## Mus musculus Sprtn – DNA-dependent metalloprotease SPRTN

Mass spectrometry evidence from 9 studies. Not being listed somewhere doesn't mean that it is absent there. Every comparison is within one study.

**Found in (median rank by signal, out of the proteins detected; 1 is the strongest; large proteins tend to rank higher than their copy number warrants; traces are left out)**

* round spermatids [#1700 of 7000 (1 study)]
* spermatocytes [#4800 of 7000 (1 study)]
* testis [#5700 of 9500 (2 studies, 5500 to 5900)]

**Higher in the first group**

* CD3/CD28 stimulation for 48 h vs not stimulated, Foxk1 knockout [CD8+ T cells from wild-type mice]: 2.1-fold (n=4)
* LPS (24 h) vs untreated, in Kdm5b knockout cells [immortalized adult-derived mouse microglial (IMG) cells]: 1.5-fold (n=3)
* zygotene vs leptotene spermatocytes [sorted male germ cells from mouse testis]: 3.5-fold (n=3)
* early pachytene vs zygotene spermatocytes [sorted male germ cells from mouse testis]: 2.7-fold (n=3)

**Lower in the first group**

* G2 and M phase vs late G1 phase [activated OT-1 CD8 T cells expanded in culture from mouse lymph nodes, fixed and sorted by cell cycle phase]: 2.1-fold (n=3)
* medium from Atg7 knockout adipocytes vs medium from wild type adipocytes, both on high-fat diet [medium conditioned for 24 h by gonadal white adipose tissue adipocytes from high-fat-diet-fed mice]: 1.6-fold (n=4)
* late 1-cell embryo vs MII oocyte [mouse oocytes and preimplantation embryos]: 3-fold (n=3)
* early diplotene vs late pachytene spermatocytes [sorted male germ cells from mouse testis]: 1.5-fold (n=3)

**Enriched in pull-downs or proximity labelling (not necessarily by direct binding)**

* Flag-EZH1 pull-down vs untagged control [anti-FLAG pull-downs from testis nuclear extracts of adult mice]: quantified only in EZH1-Flag (n=3)